**Oryctolagus cuniculus NXN Glyoxalase domain-containing protein 4 [G1SH26]**

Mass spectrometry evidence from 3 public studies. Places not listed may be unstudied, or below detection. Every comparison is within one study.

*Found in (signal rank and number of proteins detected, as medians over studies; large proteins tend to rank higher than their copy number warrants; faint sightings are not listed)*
- liver (Oryctolagus cuniculus with Rabbit haemorrhagic disease virus): #360 of 1200 (1 study)
- heart left ventricle: #760 of 4300 (1 study)
- seminal plasma: #260 of 460 (1 study)
- liver: #540 of 1100 (1 study)